## Serum organic acids and sugars in newly diagnosed type 2 diabetes compared with healthy adults

Fasting serum from adults newly diagnosed with type 2 diabetes and not yet on medication was compared with serum from healthy adults in northern China. Organic acids and sugars were quantified after chemical derivatization by targeted LC-MS/MS. Diabetes raises fasting blood glucose and alters fat and amino acid oxidation.

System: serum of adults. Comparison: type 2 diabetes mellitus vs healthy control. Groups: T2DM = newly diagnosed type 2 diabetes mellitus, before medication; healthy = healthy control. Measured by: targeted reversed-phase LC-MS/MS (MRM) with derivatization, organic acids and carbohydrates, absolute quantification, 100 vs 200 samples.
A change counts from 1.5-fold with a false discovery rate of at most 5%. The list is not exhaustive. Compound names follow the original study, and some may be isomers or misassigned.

Of 71 compounds compared, 9 were higher and 3 lower in “T2DM” than in “healthy”.

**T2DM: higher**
- Fumaric acid  4.9x, 98/100 agree, q=4e-20
- 2-Methylhexanoic acid  2.2x, 86/100 agree, q=5e-06
- Glucose  2.2x, 99/100 agree, q=1e-30
- Gluconic acid  2.1x, 93/100 agree, q=4e-29
- 3-Hydroxybutyric acid  2.1x, 73/100 agree, q=4e-13
- Mannose  1.9x, 98/100 agree, q=1e-30
- 2-Hydroxybutyric acid  1.8x, 97/100 agree, q=1e-30
- Isovaleric acid  1.6x, 83/100 agree, q=2e-11
- 3-Hydroxyisobutyric acid  1.5x, 96/100 agree, q=5e-27

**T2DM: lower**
- Shikimic acid  3.8x, 75/100 agree, q=6e-14
- Valeric acid  2x, 82/100 agree, q=3e-14
- Glucaric acid  1.8x, 82/100 agree, q=1e-14

Glucose is about twice as high in the patients, and so are gluconic acid, an oxidation product of glucose, and mannose. 3-Hydroxybutyrate, a ketone body, and 2-hydroxybutyrate, an established early marker of insulin resistance, are also higher. Shikimic acid, which comes from plant foods and gut microbes, is lower, so diet may contribute.